== Thylakoid lumenal 17.4 kDa protein chloroplastic (LOC100194054) in Zea mays [B4FHA0] ==

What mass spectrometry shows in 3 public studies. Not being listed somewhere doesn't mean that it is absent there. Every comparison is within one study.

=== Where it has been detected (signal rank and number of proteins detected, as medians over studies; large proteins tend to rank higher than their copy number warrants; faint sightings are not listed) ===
- leaf — no. 350 of 1500 (2 studies, 77 to 630)

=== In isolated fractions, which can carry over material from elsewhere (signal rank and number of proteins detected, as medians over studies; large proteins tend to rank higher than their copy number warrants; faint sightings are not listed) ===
- leaf, depleted of abundant proteins — no. 61 of 2100 (1 study)

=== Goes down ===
- leaves of drought-sensitive popcorn inbred line L61 (Zea mays var. everta) | water stress vs well-watered | 1.7× (n=3)
- leaves of popcorn inbred line P2 (high nitrogen use efficiency) at V6 stage | low nitrogen (10% N) vs high nitrogen (100% N) | 1.9× (n=3)
- leaves of popcorn inbred line L80 (low nitrogen use efficiency) at V6 stage | low nitrogen (10% N) vs high nitrogen (100% N) | 1.6× (n=3)